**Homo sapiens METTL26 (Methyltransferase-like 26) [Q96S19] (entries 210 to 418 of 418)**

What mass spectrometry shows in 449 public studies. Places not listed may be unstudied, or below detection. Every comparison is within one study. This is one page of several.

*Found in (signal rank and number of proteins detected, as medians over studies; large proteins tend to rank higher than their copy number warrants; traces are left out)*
  MM.1S cells; rank 3500 of 6400 (6 studies, 2900 to 4900)
  tonsil; rank 3100 of 5000 (1 study)
  THP-1 cells; rank 3500 of 6200 (3 studies, 3100 to 3700)
  HT-1080 cells; rank 3700 of 6900 (2 studies, 2400 to 4900)
  lentoid bodies; rank 4100 of 8700 (1 study)
  A375 cells; rank 3800 of 7400 (6 studies, 3000 to 5200)
  heart; rank 2900 of 4400 (1 study)
  TT cells; rank 4000 of 8100 (1 study)
  pluripotent stem cell-derived neurons; rank 2800 of 4100 (1 study)
  SUM159PT cells; rank 3300 of 5400 (2 studies)
  OCI-AML5 cells; rank 3400 of 5900 (1 study)
  enteroids; rank 3600 of 6300 (1 study)
  bronchial epithelial cells (Homo sapiens with Severe acute respiratory syndrome-related coronavirus); rank 3300 of 5400 (1 study)
  jejunal enterocytes; rank 3500 of 6200 (1 study)
  T cells; rank 3300 of 5300 (2 studies, 2900 to 3600)
  SK-MEL-2 cells; rank 4000 of 8000 (1 study)
  bone marrow plasma cells; rank 3200 of 4900 (2 studies, 2700 to 3600)
  embryonic stem cells; rank 4300 of 9000 (3 studies, 3000 to 5800)
  dentate gyrus; rank 3200 of 4900 (1 study)
  soleus muscle; rank 3400 of 5800 (1 study)
  OVCAR-8 cells; rank 3500 of 6000 (1 study)
  intestinal organoid monolayers (Homo sapiens with microbial community); rank 3600 of 6300 (1 study)
  U-87 MG cells; rank 3900 of 7400 (1 study)
  A549 cells (Homo sapiens with Simian adenovirus Y25 with Severe acute respiratory syndrome coronavirus 2); rank 3600 of 6400 (1 study)
  Hs 578T cells; rank 3400 of 5500 (1 study)
  OCI-AML3 cells; rank 3500 of 6000 (1 study)
  SKM-1 cells; rank 3500 of 6000 (1 study)
  SH-SY5Y cells; rank 4100 of 8100 (8 studies, middle half 3900 to 4600)
  peripheral blood mononuclear cells; rank 3600 of 6100 (4 studies, 2100 to 3800)
  SK-MEL-28 cells; rank 4800 of 11000 (1 study)
  cancer-associated fibroblasts; rank 3800 of 6700 (2 studies, 3600 to 3900)
  HEK293T cells; rank 4100 of 7800 (9 studies, middle half 3300 to 4400)
  Ramos cells; rank 3800 of 6800 (1 study)
  liver spheroids; rank 3600 of 5900 (1 study)
  MDA-MB-231 cells; rank 3700 of 6400 (8 studies, middle half 3200 to 4600)
  MOLT-4 cells; rank 3600 of 6100 (1 study)
  synovial fibroblasts; rank 3600 of 6000 (1 study)
  ME-1 cells; rank 3600 of 5800 (1 study)
  IMR-90 cells; rank 4100 of 7500 (1 study)
  HepG2 cells; rank 4300 of 8200 (3 studies, 3700 to 5000)
  bone marrow mesenchymal stromal cells; rank 3600 of 5800 (1 study)
  HMy2.C1R cells; rank 4200 of 7700 (1 study)
  HL-60 cells; rank 3600 of 5700 (3 studies, 3200 to 3700)
  SNU-C5 cells (Homo sapiens with Escherichia coli); rank 4500 of 9100 (1 study)
  SD-1 cells; rank 3600 of 5700 (1 study)
  A549 cells; rank 4100 of 7300 (9 studies, middle half 3700 to 4800)
  LX-2 cells; rank 4100 of 7300 (2 studies, 3000 to 5200)
  AML cells; rank 3600 of 5700 (2 studies, 3000 to 4200)
  BT-20 cells; rank 3700 of 6000 (2 studies, 1800 to 5600)
  HCT116 cells; rank 4200 of 7700 (6 studies, 3100 to 5700)
  neural stem cells; rank 4400 of 8400 (2 studies, 4300 to 4500)
  U937 cells; rank 4100 of 7300 (1 study)
  K562 cells; rank 4200 of 7600 (6 studies, 2900 to 5200)
  LNCaP AI cells; rank 4000 of 6700 (1 study)
  SNU-C5 cells; rank 4400 of 8000 (1 study)
  iPSC-derived retinal pigment epithelium; rank 4300 of 7600 (1 study)
  pancreas; rank 3900 of 6200 (1 study)
  CD4+CCR6+ T cells; rank 3500 of 5000 (1 study)
  iPSC-derived neurons; rank 4300 of 7600 (2 studies)
  choroid plexus organoids; rank 3900 of 6300 (1 study)
  SW620 cells; rank 4200 of 7200 (2 studies, 3700 to 4700)
  craniopharyngioma; rank 3600 of 5300 (1 study)
  gingival fibroblasts (Homo sapiens with Human alphaherpesvirus 1); rank 3600 of 5200 (1 study)
  iPSC-derived neural cells; rank 4500 of 8300 (1 study)
  ovarian tumor; rank 4300 of 7300 (3 studies, 3600 to 4700)
  tumor; rank 3900 of 6200 (1 study)
  CD8+ CAR-T cells; rank 4000 of 6400 (1 study)
  PLB-985 cells; rank 3900 of 5900 (1 study)
  kidney cortex; rank 3900 of 6200 (1 study)
  fibroblasts (Homo sapiens with Murine respirovirus); rank 4300 of 7300 (1 study)
  RC-K8 cells; rank 4500 of 7800 (1 study)
  iPSC-derived astrocytes (Homo sapiens with JC polyomavirus); rank 4400 of 7600 (1 study)
  Huh7 cells; rank 5000 of 9800 (3 studies, 5000 to 6400)
  KG-1 cells; rank 3900 of 6000 (1 study)
  EBC-1 cells; rank 4300 of 7100 (1 study)
  NCI-H1975 cells; rank 4500 of 7900 (1 study)
  EOL-1 cells; rank 3900 of 5900 (1 study)
  kidney tubulointerstitium; rank 4200 of 6800 (1 study)
  UT-7 cells; rank 3900 of 5900 (1 study)
  pericytes (Homo sapiens with Severe acute respiratory syndrome coronavirus 2); rank 4200 of 6500 (1 study)
  fibroblasts; rank 4400 of 7300 (1 study)
  K029A cells; rank 4100 of 6300 (1 study)
  OCI-Ly1 cells; rank 4600 of 7900 (1 study)
  pericytes (Homo sapiens with Human immunodeficiency virus 1 with Severe acute respiratory syndrome coronavirus 2); rank 4200 of 6500 (1 study)
  melanoma cells; rank 4100 of 6100 (2 studies, 3300 to 4800)
  embryoid bodies; rank 4400 of 7200 (1 study)
  hippocampal graft (Homo sapiens with Mus musculus); rank 4600 of 7600 (1 study)
  pericytes; rank 4200 of 6500 (1 study)
  ovarian clear cell carcinoma cells; rank 4100 of 6100 (1 study)
  EA.hy926 cells; rank 4700 of 7900 (2 studies)
  MDA-MB-468 cells; rank 4300 of 6700 (3 studies, 2700 to 4400)
  transplanted colon organoids; rank 4400 of 6700 (1 study)
  pancreatic neuroendocrine neoplasm; rank 4500 of 7000 (1 study)
  SW480 cells; rank 4900 of 8500 (3 studies, 4400 to 5500)
  T-ALL cells; rank 4600 of 7500 (1 study)
  patient-derived tumoroids; rank 4400 of 6600 (1 study)
  liver sinusoidal endothelial cells; rank 4500 of 6800 (1 study)
  colon goblet cells; rank 4500 of 6800 (1 study)
  HFFF2 cells (Homo sapiens with Human betaherpesvirus 5); rank 4500 of 6800 (1 study)
  microglia; rank 4600 of 7200 (1 study)
  KM12 cells; rank 4500 of 6700 (1 study)
  lung tumor; rank 4500 of 6800 (2 studies)
  Ewing sarcoma cells; rank 4700 of 7300 (1 study)
  QBI-293 cells; rank 4600 of 7000 (1 study)
  1321N1 cells; rank 5800 of 11000 (1 study)
  1BR3-hTERT cells; rank 4800 of 7400 (1 study)
  HAP1 cells; rank 5200 of 8600 (3 studies, 4300 to 5500)
  NALM-6 cells; rank 5000 of 8100 (1 study)
  AsPC-1 cells; rank 4600 of 6700 (1 study)
  WM239A cells; rank 4800 of 7200 (1 study)
  cultured breast cell line; rank 4700 of 6900 (1 study)
  LPS141 cells; rank 5100 of 8200 (1 study)
  HFFF-TERT fibroblasts (Homo sapiens with human cytomegalovirus); rank 4800 of 7300 (1 study)
  synovial membrane; rank 4800 of 7000 (1 study)
  D283 Med cells; rank 5700 of 9600 (1 study)
  SaOS-2 cells; rank 4900 of 7000 (1 study)
  A2780 cells; rank 5000 of 7300 (1 study)
  trophectoderm-like cells; rank 5400 of 8600 (1 study)
  gastric cancer cell lines; rank 5100 of 7500 (1 study)
  OV81.2 cells; rank 5000 of 7200 (1 study)
  MEG-01 cells; rank 5100 of 7400 (1 study)
  PANC-1 cells; rank 5300 of 7800 (1 study)
  PSN1 cells; rank 5700 of 8900 (1 study)
  MEL202 R625G-DEG cells; rank 5400 of 7900 (1 study)
  HEK293 Flp-In cells; rank 5900 of 8400 (1 study)

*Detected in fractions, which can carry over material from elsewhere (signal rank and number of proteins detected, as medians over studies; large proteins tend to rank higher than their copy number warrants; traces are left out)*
  engineered vascular tissue, ECM-enriched extract (guanidine); rank 2000 of 7800 (1 study)

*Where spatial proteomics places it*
  cytosol; U2OS cells, HEK293 cells, SGBS adipocytes, SGBS preadipocytes, iNeurons, A549 cells

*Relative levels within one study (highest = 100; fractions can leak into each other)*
  haematopoietic and lymphoid cancer cell lines 100, prostate cancer cell lines 67, large intestine cancer cell lines 65, kidney cancer cell lines 59, down to bone cancer cell lines 31
  MCF7 cells 100, LCC2 cells 98, SK-BR-3 cells 96, HCC70 cells 80, down to HCC1569 cells 56
  T47D cells 100, MCF7 cells 71, HCC1419 cells 63, BT-20 cells 56, down to SUM149PT cells 28
  MDA-MB-453 cells 100, HCC2157 cells 86, SUM185PE cells 82, MDA-MB-231 cells 59, down to MDA-MB-468 cells 55
  foreskin fibroblasts 100, induced pluripotent stem cells 56, embryoid bodies 43
  MV4-11 cells 100, OCI-AML2 cells 91, KG-1a cells 87, MM1 cells 83, down to HEL92.1.7 cells 20
  A375 cells 100, SK-MEL-1 cells 72, SH-4 cells 58, RPMI-7951 cells 36, down to SK-MEL-3 cells 11
  ALL-SIL cells 100, TALL-104 cells 92, DND-41 cells 87, COG-LL-356h cells 73, down to REH cells 23
  TT cells 100, SU.86.86 cells 12, COR-L24 cells 7, KYSE-270 cells 3
  Jurkat cells 100, SK-N-AS cells 83, CAL-33 cells 56, HEK293T cells 42
  RPE1 cells 100, U2OS cells 32, HEK293T cells 18, HCT116 cells 17
  SNU-387 cells 100, HLF cells 47, PH5CH hepatocytes 40, HepG2 cells 34, down to HuH-1 cells 5
  MCF7 cells 100, Jurkat cells 63, BLM cells 51, SK-MEL-147 cells 50, down to LPS141 cells 18
  SW1990 cells 100, AsPC-1 cells 35, Panc 10.05 cells 26, HPAC cells 11, down to MIA PaCa-2 cells 3
  LNCaP cells 100, RKO cells 18, U2OS cells 11, Jurkat cells 11, down to GAMG cells 2
  SNU-387 cells 100, HLF cells 47, PH5CH cells 40, HepG2 cells 35, down to HuH-1 cells 5
  fractions of neural stem cells: cytosol 100, whole 90, nucleus 43

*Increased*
  22Rv1 prostate cancer cells vs benign RWPE-1 cells, both in MEM — human 22Rv1 prostate cancer cells vs human RWPE-1 benign prostate epithelial cells — 2.3× (n=3)
  triple-negative breast tumor vs matched adjacent non-tumor tissue — surgically resected breast tissue from patients with triple-negative breast cancer — 1.6× (n=9)
  SARS-CoV-2 infection (24 h) vs mock — human Calu-3 cells — 1.9× (n=3)
  Torin vs DMSO — cultured human cells (FamC set) — 1.5× (n=4)
  MG132 vs DMSO in complete medium — human HEK293T cells — 2.3× (n=4)
  MG132 vs DMSO in cysteine-free medium — human HEK293T cells — 2.7× (n=4)
  HNF4A DNA-binding domain deletion vs wild type, at day 9 — hepatic progenitor cells (day 9 of differentiation) derived from human embryonic stem cells — 1.6× (n=4)
  ionizing radiation-induced senescence vs proliferating cells — human hTERT RPE-1 retinal pigment epithelial cells — 1.9× (n=4)
  replicative senescent vs proliferative, both ATP-supplemented — NP-40-insoluble fraction of human IMR90 lung fibroblasts — 1.5× (n=4)
  chronic BRAF-inhibitor resistant vs parental, both DMSO-treated — human K029A melanoma cells — 1.5× (n=3)
  LNCaP prostate cancer cells vs benign RWPE-1 cells, both in MEM — human LNCaP prostate cancer cells vs human RWPE-1 benign prostate epithelial cells — 3.4× (n=3)
  long-term zinc treatment vs untreated — human PC-3 prostate cancer cells — 1.7× (n=3)
  PC3 prostate cancer cells vs benign RWPE-1 cells, both in MEM — human PC3 prostate cancer cells vs human RWPE-1 benign prostate epithelial cells — 2× (n=3)
  day 18 vs day 0 of neuronal induction, 2D culture — human ReNcell neural stem cells differentiated into neurons — 2× (n=2)
  10 µM TBBPS vs DMSO (8 days) — in vitro differentiated human SGBS adipocytes — 1.5× (n=4)
  retinoic acid then retinoic acid plus TPA in 3% FBS for 6 days vs undifferentiated — human SH-SY5Y neuroblastoma cells — 1.8× (n=3)
  early-onset Alzheimer's disease vs age-matched cognitively unimpaired younger controls — post-mortem middle temporal lobe grey matter from human donors — 2.3× (n=11)

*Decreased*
  riboflavin-deficient vs 1 µM riboflavin medium, 144 h — human A375 melanoma cells — 1.6× (n=5)
  CR-1-31-B (10 nM, 36 h) vs DMSO — human A375 melanoma cells — 1.5× (n=4)
  osteogenic induction for 14 days vs growth medium (day 0), control shRNA cells — human ASC/TERT1 adipose-derived mesenchymal stem cells carrying a control shRNA vector — 1.8× (n=3)
  1% O2 vs 20% O2 for 7 days — primary human coronary artery endothelial cells cultured for 7 days — 1.7× (n=5)
  embryoid bodies vs iPSCs — embryoid bodies differentiated from human hi12 iPSCs vs human hi12 induced pluripotent stem cells — 1.3× (n=3)
  invasive carcinoma vs FOXJ1-negative epithelium — laser-microdissected epithelial cells from human fallopian tube lesions and high-grade serous carcinoma — 1.6× (n=6)
  BRG1 knockout after 8 months vs early time point — human HCT116 colorectal cancer cells — 1.5× (n=2)
  KRAS G13D vs wild-type KRAS expression — human HEK293 Flp-In T-REx cells with tetracycline-induced KRAS-APEX2 fusion — 1.5× (n=3)
  chronic heat stress 39 °C for 1 day vs 37 °C, wild type — human HEK293T cells — 2.7× (n=3)
  chronic heat stress 39 °C for 4 days vs 37 °C, wild type — human HEK293T cells — 2.3× (n=3)
  chronic heat stress 39 °C for 4 days vs 37 °C, Hsp90α knockout — human HEK293T cells — 1.7× (n=3)
  NDUFA8 knockout vs wild type — human HEK293T cells — 1.5× (n=3)
  MLN4924 vs DMSO in complete medium — human HEK293T cells — 1.8× (n=4)
  HCMV infection (72 h) vs mock, in wild-type cells — human HFF-1 foreskin fibroblasts — 3.1× (n=4)
  MG132 (from 2 h after infection) vs no MG132, in vaccinia virus infection at 12 h — human HFFF-TERT fibroblasts — 1.3× (n=3)
  venetoclax-azacitidine resistant subline vs parental — human HL-60 acute myeloid leukemia cells — 2.6× (n=4)
  narciclasine (24 h) vs DMSO — human HMC3 microglial cells — 1.5× (n=3)
  Torin2 (24 h) vs DMSO — human HMC3 microglial cells — 1.8× (n=3)
  induced hepatocytes vs iPSCs, both control — induced hepatocytes differentiated from human iPSCs in culture vs human induced pluripotent stem cells — quantified only in iPSC control (n=5)
  day 1 vs day 0 of doxycycline-induced NGN3 differentiation — human NGN3-inducible iPSC-derived neurons (NGN3m line) differentiated in culture — quantified only in Day 0 (n=3)
  day 5 vs day 0 of doxycycline-induced NGN3 differentiation — human NGN3-inducible iPSC-derived neurons (NGN3m line) differentiated in culture — quantified only in Day 0 (n=3)
  day 4 of differentiation vs day 0 iPSCs — human Ff-I01 iPSCs differentiated into hepatocyte-like cells in 2D culture — 1.7× (n=2)
  day 7 of differentiation vs day 0 iPSCs — human Ff-I01 iPSCs differentiated into hepatocyte-like cells in 2D culture — 3.4× (n=3)
  day 9 of differentiation vs day 0 iPSCs — human Ff-I01 iPSCs differentiated into hepatocyte-like cells in 2D culture — 2.9× (n=3)
  day 11 of differentiation vs day 0 iPSCs — human Ff-I01 iPSCs differentiated into hepatocyte-like cells in 2D culture — 3.1× (n=3); this study has 3 more such comparisons
  apical-out suspension culture vs Matrigel culture, both in differentiation medium for 6 days — human jejunal enteroids derived from adult stem cells — 2.8× (n=4)
  CDS2 knockout vs control sgRNA — human K562 leukemia cells — 1.5× (n=4)
  hepatocellular carcinoma tumor vs matched adjacent non-tumor tissue — liver tissue of hepatocellular carcinoma patients — 2.3× (n=8)
  co-culture with neural progenitor cells vs spheroids alone — human MCF-7 breast cancer cells FACS-sorted from 3D spheroids — 1.8× (n=4)
  temozolomide for 6 days vs untreated — human U251 glioblastoma cells under continuous temozolomide treatment — 2× (n=5)
  temozolomide for 21 days vs untreated — human U251 glioblastoma cells under continuous temozolomide treatment — 1.7× (n=5)
  TBXT-inhibiting DARPin D4 vs control DARPin E3_5, both with non-targeting sgRNA — human UM-Chor1 chordoma cells expressing Cas9 — 1.8× (n=3)
  1 nM R1881 for 28 h vs DMSO — human VCaP prostate cancer cells after 2 days in hormone-deprived medium — 1.5× (n=3)
  100 mM ethanol for 48 h vs untreated — human VL-17A cells (HepG2 derivative overexpressing alcohol dehydrogenase and CYP2E1) — 1.7× (n=5)

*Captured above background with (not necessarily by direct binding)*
  FLAG-AK2 pull-down vs empty vector pull-down, both SDA crosslinked in cells — anti-FLAG pull-downs from human 293 cells transfected with FLAG-AK2 vs anti-FLAG pull-downs from human 293 cells transfected with empty vector — 2.2× (n=3)
  3xFLAG-AMBRA1 pull-down vs 3xFLAG alone, both with pevonedistat — anti-FLAG pull-downs from human BT-12 atypical teratoid rhabdoid tumor cells — 2.5× (n=5)
  FLAG-TTC30A pull-down vs untagged Cas9 control pull-down — anti-FLAG pull-downs from human HEK293T cells — 2.2× (n=6)
  FLAG-TTC30A pull-down vs untagged control — anti-FLAG pull-downs from human HEK293T cells, serum starved for 16 h — 2.2× (n=6)
  673A-MA probe pull-down vs DMSO no-probe control — streptavidin pull-downs from human cells with doxycycline-induced NRAS Q61R expression after 14 days of senescence induction — quantified only in 673A-MA probe (n=4)

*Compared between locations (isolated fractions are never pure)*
  density fraction 8 vs fraction 1 — extracellular vesicles isolated by density gradient from postmortem brain tissue of individuals with Alzheimer's disease — 3.2× lower (n=5)
  nucleus vs cytosol, resting cells — Homo sapiens CD4+ T cells — 2.6× lower (n=3)
  membrane/organelle fraction vs cytosol, resting cells — Homo sapiens CD4+ T cells — 2.9× lower (n=3)
  isolated cerebral vessels vs bulk cortical tissue — cortical brain tissue of healthy adult humans — 5.7× lower (n=4)
  fibroblasts vs iPSCs — Homo sapiens — 1.8× higher (n=3)
  nucleus vs whole cell input — human neural stem cells — 1.9× lower (n=4)
  nucleus vs cytosol — human neural stem cells — 2.4× lower (n=4)
  hSYN1::dTomato+ neurons vs SOX2::EGFP+ progenitors at day 40 — Homo sapiens — 1.5× lower (n=3)
  PC3 vs 22RV1 cells, both vehicle controls in full medium — Homo sapiens — 6× lower (n=2)